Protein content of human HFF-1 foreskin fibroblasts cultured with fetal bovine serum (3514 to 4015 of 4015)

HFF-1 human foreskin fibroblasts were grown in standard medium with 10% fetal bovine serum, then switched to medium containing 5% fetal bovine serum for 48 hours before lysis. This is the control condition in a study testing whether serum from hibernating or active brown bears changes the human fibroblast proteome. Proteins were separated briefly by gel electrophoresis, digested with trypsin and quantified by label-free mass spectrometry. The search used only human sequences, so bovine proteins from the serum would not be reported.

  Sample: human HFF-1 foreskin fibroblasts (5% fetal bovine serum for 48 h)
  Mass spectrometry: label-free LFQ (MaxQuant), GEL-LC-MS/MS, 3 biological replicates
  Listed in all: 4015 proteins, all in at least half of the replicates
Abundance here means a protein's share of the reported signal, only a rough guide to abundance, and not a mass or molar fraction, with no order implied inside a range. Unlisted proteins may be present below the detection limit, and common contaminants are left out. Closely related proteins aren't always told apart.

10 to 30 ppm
AAR2 [Q9Y312]; AARS2 [Q5JTZ9]; AARSD1 [Q9BTE6]; ABCC4 [O15439]; ACOT1 [Q86TX2]; ACYP2 [P14621]; ADO [Q96SZ5]; AGO1 [Q9UL18]; AGPAT5 [Q9NUQ2]; ALDH3A2 [P51648]; ANTXR2 [P58335]; APOBEC3B [Q9UH17]; ARFGEF1 [Q9Y6D6]; ARFRP1 [Q13795]; ARHGEF17 [Q96PE2]; ARL6 [Q9H0F7]; ARMH3 [Q5T2E6]; ATG101 [Q9BSB4]; ATP6V0A2 [Q9Y487]; B4GALT1 [P15291]; BHMT [Q93088]; BMS1 [Q14692]; C12orf57 [Q99622]; C3orf38 [Q5JPI3].
CALHM5 [Q8N5C1]; CCDC134 [Q9H6E4]; CCDC43 [Q96MW1]; CCDC93 [Q567U6]; CCNB1 [P14635]; CCNY [Q8ND76]; CDC42BPB [Q9Y5S2]; CDCP1 [Q9H5V8]; CDH6 [P55285]; CHD4 [Q14839]; CLMP [Q9H6B4]; CMSS1 [Q9BQ75]; CNOT10 [Q9H9A5]; CNOT11 [Q9UKZ1]; COG4 [Q9H9E3]; COMMD6 [Q7Z4G1]; CPSF3 [Q9UKF6]; CRYL1 [Q9Y2S2]; CSTF3 [Q12996]; CTDSP1/CTDSPL [Q9GZU7]; CTNNBL1 [Q8WYA6]; DCAF1 [Q9Y4B6]; DCAF7 [P61962]; DCBLD1 [Q8N8Z6].
DDX3Y [O15523]; DHX37 [Q8IY37]; DNAAF10 [Q96MX6]; DNLZ [Q5SXM8]; DNTTIP2 [Q5QJE6]; DOCK1 [Q14185]; DPCD [Q9BVM2]; DPH5 [Q9H2P9]; DPP7 [Q9UHL4]; DSEL [Q8IZU8]; DUSP12 [Q9UNI6]; ELP3 [Q9H9T3]; ENPP2 [Q13822]; EPB41L3 [Q9Y2J2]; ERAP2 [Q6P179]; EXOC3 [O60645]; EXOG [Q9Y2C4]; EXT1 [Q16394]; FAM136A [Q96C01]; FANCI [Q9NVI1]; FAR1 [Q8WVX9]; FBXO30 [Q8TB52]; FDX2 [Q6P4F2]; FLAD1 [Q8NFF5].
FTSJ1 [Q9UET6]; FTSJ3 [Q8IY81]; GAPVD1 [Q14C86]; GEMIN7 [Q9H840]; GHITM [Q9H3K2]; GLA [P06280]; GLMN [Q92990]; GPN1 [Q9HCN4]; GRWD1 [Q9BQ67]; GSTM4/GSTM1 [Q03013]; GTF2H4 [Q92759]; HCCS [P53701]; HEATR6 [Q6AI08]; HGH1 [Q9BTY7]; HLTF [Q14527]; HS1BP3 [Q53T59]; IFI35 [P80217]; IK [Q13123]; INPP5K [Q9BT40]; INTS7 [Q9NVH2]; IRGQ [Q8WZA9]; ITPR3 [Q14573]; ITPRID2 [P28290]; KCTD5 [Q9NXV2].
KHDRBS3 [O75525]; KIAA2013 [Q8IYS2]; KIF2C [Q99661]; L3HYPDH [Q96EM0]; LANCL2 [Q9NS86]; LBR [Q14739]; LCMT1 [Q9UIC8]; LEMD3 [Q9Y2U8]; LGMN [Q99538]; LLPH [Q9BRT6]; LPGAT1 [Q92604]; LPIN1 [Q14693]; LRP10 [Q7Z4F1]; LRRC8C [Q8TDW0]; LSG1 [Q9H089]; LY6K [Q17RY6]; MAPRE2 [Q15555]; MB21D2 [Q8IYB1]; MBLAC2 [Q68D91]; MCCC2 [Q9HCC0]; MCMBP [Q9BTE3]; MED15 [Q96RN5]; MET [P08581]; MFN2 [O95140].
MPG [P29372]; MT-ND1 [P03886]; MTA1 [Q13330]; MTMR9 [Q96QG7]; MTOR [P42345]; MTR [Q99707]; MYCBP [Q99417]; MYO9B [Q13459]; NAA40 [Q86UY6]; NAGLU [P54802]; NAT1 [P18440]; NCS1 [P62166]; NDST1 [P52848]; NLE1 [Q9NVX2]; NMD3 [Q96D46]; NME6 [O75414]; NOL7 [Q9UMY1]; NSA2 [O95478]; NT5C3A [Q9H0P0]; NUDT15 [Q9NV35]; NUF2 [Q9BZD4]; OSBPL5 [Q9H0X9]; PAF1 [Q8N7H5]; PAFAH2 [Q99487].
PARD3 [Q8TEW0]; PAWR [Q96IZ0]; PDIA5 [Q14554]; PDP1 [Q9P0J1]; PDXP [Q96GD0]; PDZD11 [Q5EBL8]; PEX14 [O75381]; PHF6 [Q8IWS0]; PHKB [Q93100]; PIK3R1 [P27986]; PLAU [P00749]; PLEKHM2 [Q8IWE5]; PLGRKT [Q9HBL7]; PLSCR3 [Q9NRY6]; POGZ [Q7Z3K3]; POP4 [O95707]; PPAT [Q06203]; PPIE [Q9UNP9]; PPP3R1 [P63098]; PPP6R2 [O75170]; PTBP3 [O95758]; PUM2 [Q8TB72]; QSOX2 [Q6ZRP7]; QTRT1 [Q9BXR0].
RAB24 [Q969Q5]; RAB27B [O00194]; RAB2B [Q8WUD1]; RAF1 [P04049]; RANBP9 [Q96S59]; RARS2 [Q5T160]; RASA2 [Q15283]; RASAL2 [Q9UJF2]; RAVER1 [Q8IY67]; RBM26 [Q5T8P6]; RBM6/RBM5 [P78332]; RBM7 [Q9Y580]; RDH10 [Q8IZV5]; REPS1 [Q96D71]; RGS19 [P49795]; RMND1 [Q9NWS8]; RNASEH2A [O75792]; RNF20 [Q5VTR2]; RPP25L [Q8N5L8]; RPP40 [O75818]; RRP9 [O43818]; SAMD9 [Q5K651]; SBNO1 [A3KN83]; SCAF4 [O95104].
SDSL [Q96GA7]; SEC11C [Q9BY50]; SEC14L2 [O76054]; SELENBP1 [Q13228]; SELENOI [Q9C0D9]; SEMA7A [O75326]; SFT2D3 [Q587I9]; SH3GLB2 [Q9NR46]; SLC17A5 [Q9NRA2]; SLC25A32 [Q9H2D1]; SLC33A1 [O00400]; SLC39A14 [Q15043]; SLC44A2 [Q8IWA5]; SMARCA4 [P51532]; SMYD3 [Q9H7B4]; SNAPIN [O95295]; SNX29 [Q8TEQ0]; SNX4 [O95219]; SPIN1 [Q9Y657]; STK38 [Q15208]; STX18 [Q9P2W9]; SUGP2 [Q8IX01]; SYNC [Q9H7C4]; TACC3 [Q9Y6A5].
TBC1D23 [Q9NUY8]; TBC1D2B [Q9UPU7]; TCF25 [Q9BQ70]; TEX264 [Q9Y6I9]; TFB1M [Q8WVM0]; TIA1 [P31483]; TM9SF1 [O15321]; TNFRSF10B [O14763]; TNS1 [Q9HBL0]; TRAPPC11 [Q7Z392]; TRAPPC2B/TRAPPC2 [P0DI82]; TRIM56 [Q9BRZ2]; TSPAN4 [O14817]; UBE2J2 [Q8N2K1]; UBL3 [O95164]; UEVLD [Q8IX04]; USP24 [Q9UPU5]; UTP15 [Q8TED0]; UXS1 [Q8NBZ7]; UXT [Q9UBK9]; VPS13C [Q709C8]; WDHD1 [O75717]; WDR41 [Q9HAD4]; WLS [Q5T9L3].
XPC [Q01831]; YIPF3 [Q9GZM5]; YLPM1 [P49750]; YRDC [Q86U90]; YTHDC2 [Q9H6S0]; ZC2HC1A [Q96GY0]; ZNF598 [Q86UK7]; ZPR1 [O75312].

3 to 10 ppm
AATF [Q9NY61]; ACADS [P16219]; ACBD6 [Q9BR61]; AGAP3 [Q96P47]; AKAP13 [Q12802]; ALG3 [Q92685]; ANAPC4 [Q9UJX5]; ANKRD17 [O75179]; ANKRD52 [Q8NB46]; APBB1 [O00213]; ARAP3 [Q8WWN8]; ARHGAP10 [A1A4S6]; ARHGAP23 [Q9P227]; ARHGEF40 [Q8TER5]; ARID1A [O14497]; ASAP2 [O43150]; ATRN [O75882]; BCKDHB [P21953]; BCR [P11274]; BIRC6 [Q9NR09]; C14orf119 [Q9NWQ9]; C2CD2 [Q9Y426]; CALHM2 [Q9HA72]; CAMK2G [Q13555]; CAND2 [O75155]; CCNDBP1 [O95273].
CDC20 [Q12834]; CDC42EP2 [O14613]; CENPM [Q9NSP4]; CHUK [O15111]; COBLL1 [Q53SF7]; COX15 [Q7KZN9]; CPSF4 [O95639]; CRELD2 [Q6UXH1]; CUL7 [Q14999]; CWC22 [Q9HCG8]; CYFIP2 [Q96F07]; DAB2IP [Q5VWQ8]; DDHD2 [O94830]; DDX56 [Q9NY93]; DIP2A [Q14689]; DNAJC16 [Q9Y2G8]; DOCK10 [Q96BY6]; DPYD [Q12882]; DTX3L [Q8TDB6]; EDEM3 [Q9BZQ6]; EFR3A [Q14156]; EMILIN2 [Q9BXX0]; EML3 [Q32P44]; ERCC4 [Q92889]; F8A1 [P23610]; FAM120B [Q96EK7].
FAM120C [Q9NX05]; FAM234A [Q9H0X4]; FANCD2 [Q9BXW9]; FARS2 [O95363]; FCHSD1 [Q86WN1]; FLRT2 [O43155]; FMNL3/FMNL2 [Q8IVF7]; FRMD6 [Q96NE9]; FRYL [O94915]; GCC1 [Q96CN9]; GID8 [Q9NWU2]; GLRX5 [Q86SX6]; GNB1L [Q9BYB4]; GNPAT [O15228]; GOLGA1 [Q92805]; GPR176 [Q14439]; GTF3C2 [Q8WUA4]; GTF3C3 [Q9Y5Q9]; GTF3C4 [Q9UKN8]; HAUS6 [Q7Z4H7]; HEATR1 [Q9H583]; HEATR3 [Q7Z4Q2]; HELLS [Q9NRZ9]; HIP1R [O75146]; HPF1 [Q9NWY4]; HPS3 [Q969F9].
HSD17B7 [P56937]; HSDL1 [Q3SXM5]; HSPA12A [O43301]; IGFBP6 [P24592]; IKBKG [Q9Y6K9]; IMPACT [Q9P2X3]; INCENP [Q9NQS7]; INTS5 [Q6P9B9]; INTS6 [Q9UL03]; JUP [P14923]; KCTD9 [Q7L273]; KIFAP3 [Q92845]; KTI12 [Q96EK9]; LAMB2 [P55268]; LHPP [Q9H008]; LONP2 [Q86WA8]; LRCH1 [Q9Y2L9]; MAP7D3 [Q8IWC1]; MAPK9/MAPK10 [P45984]; MED23 [Q9ULK4]; MED24 [O75448]; MIA3 [Q5JRA6]; MICU2 [Q8IYU8]; MKI67 [P46013]; MORC2 [Q9Y6X9]; MPDZ [O75970].
MRGPRF [Q96AM1]; MSH3 [P20585]; MTG1 [Q9BT17]; MTMR10 [Q9NXD2]; MTMR14 [Q8NCE2]; MYO5A [Q9Y4I1]; NARS2 [Q96I59]; NCKIPSD [Q9NZQ3]; NCOA5 [Q9HCD5]; NF1 [P21359]; NLRX1 [Q86UT6]; NME4 [O00746]; NMRAL1 [Q9HBL8]; NOB1 [Q9ULX3]; NOP14 [P78316]; NPR2 [P20594]; NSMCE1 [Q8WV22]; NTAN1 [Q96AB6]; OAS3 [Q9Y6K5]; OGN [P20774]; OTUD7B [Q6GQQ9]; PALS1 [Q8N3R9]; PAM [P19021]; PCDH18 [Q9HCL0]; PCYOX1L [Q8NBM8]; PDCL [Q13371].
PEDS1 [A5PLL7]; PEX16 [Q9Y5Y5]; PEX3 [P56589]; PIK3CA [P42336]; PIK3R2 [O00459]; PIN4 [Q9Y237]; PJA2 [O43164]; PLA2G7 [Q13093]; PLCB4 [Q15147]; PLCD3 [Q8N3E9]; PLIN2 [Q99541]; PLPP3 [O14495]; PNPLA4 [P41247]; POLA2 [Q14181]; POLR3A [O14802]; POMGNT1 [Q8WZA1]; POP7 [O75817]; PPIP5K2 [O43314]; PPP1R13L [Q8WUF5]; PPP1R21 [Q6ZMI0]; PRKAB2 [O43741]; PRKCI [P41743]; PRKD2 [Q9BZL6]; PSENEN [Q9NZ42]; PSMB10 [P40306]; PTGR2 [Q8N8N7].
PTGR3 [Q8N4Q0]; PTGS2 [P35354]; PTP4A1 [Q93096]; PTPRG [P23470]; PUS7 [Q96PZ0]; PXK [Q7Z7A4]; QTRT2 [Q9H974]; RABGAP1L [Q5R372]; RABGGTA [Q92696]; RALGAPB [Q86X10]; RAPH1 [Q70E73]; RBM27 [Q9P2N5]; RC3H2/RC3H1 [Q9HBD1]; RCC2 [Q9P258]; RETREG2 [Q8NC44]; RFC1 [P35251]; RHOT1 [Q8IXI2]; RINT1 [Q6NUQ1]; RNF25 [Q96BH1]; RPP38 [P78345]; RPS6KA4 [O75676]; RRP1B [Q14684]; SARM1 [Q6SZW1]; SCRN3 [Q0VDG4]; SDAD1 [Q9NVU7]; SEC14L1 [Q92503].
SERINC1 [Q9NRX5]; SERPINB9 [P50453]; SETD3 [Q86TU7]; SIRPA [P78324]; SLC1A4 [P43007]; SLC25A17 [O43808]; SLC25A40 [Q8TBP6]; SLC26A2 [P50443]; SLC2A3/SLC2A14 [P11169]; SLC30A1 [Q9Y6M5]; SLC4A7 [Q9Y6M7]; SMARCAL1 [Q9NZC9]; SMC6 [Q96SB8]; SMYD5 [Q6GMV2]; SOS1 [Q07889]; SPAG5 [Q96R06]; SPAG7 [O75391]; SPATA20 [Q8TB22]; SRBD1 [Q8N5C6]; SRRM1 [Q8IYB3]; SSNA1 [O43805]; STAG2 [Q8N3U4]; STARD13 [Q9Y3M8]; STK11IP [Q8N1F8]; SUMF1 [Q8NBK3]; SUPT6H [Q7KZ85].
SUZ12 [Q15022]; SYNPO [Q8N3V7]; TBC1D17 [Q9HA65]; TCEAL4/TCEAL2 [Q96EI5]; TDRD7 [Q8NHU6]; TECPR2 [O15040]; TFB2M [Q9H5Q4]; TIMMDC1 [Q9NPL8]; TLE4/TLE1 [Q04727]; TLK1/TLK2 [Q9UKI8]; TP53BP1 [Q12888]; TRAPPC12 [Q8WVT3]; TRIM22 [Q8IYM9]; TRIM26 [Q12899]; TRIM3 [O75382]; TRPM4 [Q8TD43]; TTC27 [Q6P3X3]; TWIST2/TWIST1 [Q8WVJ9]; UBE2J1 [Q9Y385]; UBE3B [Q7Z3V4]; UBR5 [O95071]; URB2 [Q14146]; USP16 [Q9Y5T5]; USP28 [Q96RU2]; USP48 [Q86UV5]; USP53 [Q70EK8].
VAT1L [Q9HCJ6]; VMP1 [Q96GC9]; VPS37A [Q8NEZ2]; WDR4 [P57081]; WDR55 [Q9H6Y2]; WDR7 [Q9Y4E6]; WDR75 [Q8IWA0]; WDR91 [A4D1P6]; WNK1 [Q9H4A3]; WWP2 [O00308]; YES1/FYN [P07947]; YTHDC1 [Q96MU7].

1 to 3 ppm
AFDN [P55196]; BSDC1 [Q9NW68]; DENND4C [Q5VZ89]; MAN2A2 [P49641]; NOA1 [Q8NC60]; PIK3CD [O00329]; SCYL3 [Q8IZE3]; SLC35B1 [P78383].